**Canis lupus S100A13, S100 calcium binding protein A13 [A0A5F4D579]**

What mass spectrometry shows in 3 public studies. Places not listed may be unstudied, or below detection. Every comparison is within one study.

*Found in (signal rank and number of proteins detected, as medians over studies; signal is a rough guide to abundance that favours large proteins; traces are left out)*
endothelial colony-forming cells: rank 580 of 7200 (1 study)
MDCK cells (Canis lupus familiaris with Influenza A virus): rank 720 of 1300 (1 study)
SI-6 cells (Canis lupus familiaris with Influenza A virus): rank 880 of 1300 (1 study)

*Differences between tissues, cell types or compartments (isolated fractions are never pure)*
SEC fraction 3 (EV-enriched) vs intact CSF — pooled cerebrospinal fluid from dogs — 11-fold higher (n=3)